# BUB3 – Spindle assembly checkpoint protein BUB3, Saccharomyces cerevisiae

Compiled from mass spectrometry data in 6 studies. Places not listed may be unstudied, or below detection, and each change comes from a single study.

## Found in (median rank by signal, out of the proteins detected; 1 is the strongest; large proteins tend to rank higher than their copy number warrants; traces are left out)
• cultured cells: rank 2100 of 3700 (4 studies, 1400 to 2500)

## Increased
• Saccharomyces cerevisiae cells | 37 °C for 60 min vs 25 °C, Hsf1-depleted Msn2/4-deleted cells | quantified only in Mutant pellet 37C (n=3)
• Saccharomyces cerevisiae cells | 2 h recovery vs YPE growth, wild type | 1.5× (n=3)

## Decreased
• Saccharomyces cerevisiae cells | 42 °C for 60 min vs 25 °C, Hsf1-depleted Msn2/4-deleted cells | 2.3× (n=3)